## ubiquinone/menaquinone biosynthesis methyltransferase subfamily protein (TGGT1_295690) in Toxoplasma gondii

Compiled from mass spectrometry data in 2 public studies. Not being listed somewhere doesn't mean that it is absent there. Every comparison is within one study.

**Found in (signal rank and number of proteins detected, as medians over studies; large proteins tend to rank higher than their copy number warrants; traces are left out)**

tachyzoites; no. 3500 of 5300 (1 study)

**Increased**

Toxoplasma gondii tachyzoites (RH dKU80 background) complemented with TgPRO, grown in human fibroblasts and isolated | 1% oxygen vs 21% oxygen, in parasites with wild-type TgPRO | 1.3× (n=3)
Toxoplasma gondii tachyzoites (RH dKU80 background) complemented with TgPRO, grown in human fibroblasts and isolated | 1% oxygen vs 21% oxygen, in parasites with RNA-binding-deficient TgPRO mutant | 1.3× (n=3)